Oryza sativa LOC_Os10g18340, Expressed protein

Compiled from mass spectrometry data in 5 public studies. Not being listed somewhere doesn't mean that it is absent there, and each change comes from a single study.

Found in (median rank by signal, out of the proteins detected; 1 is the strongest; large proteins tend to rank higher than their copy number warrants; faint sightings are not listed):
• shoot  rank 1000 of 4300 (1 study)
• shoot (Oryza sativa with Rhizoctonia solani)  rank 1100 of 4300 (1 study)
• leaf (Oryza sativa with Magnaporthe oryzae)  rank 970 of 2300 (1 study)
• leaf  rank 1400 of 4500 (4 studies, 240 to 2300)

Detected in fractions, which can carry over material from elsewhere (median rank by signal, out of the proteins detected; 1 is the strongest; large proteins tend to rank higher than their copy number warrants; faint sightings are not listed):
• shoot, extracellular vesicles (Oryza sativa with Rhizoctonia solani)  rank 290 of 3300 (1 study)
• shoot, extracellular vesicles  rank 350 of 3900 (1 study)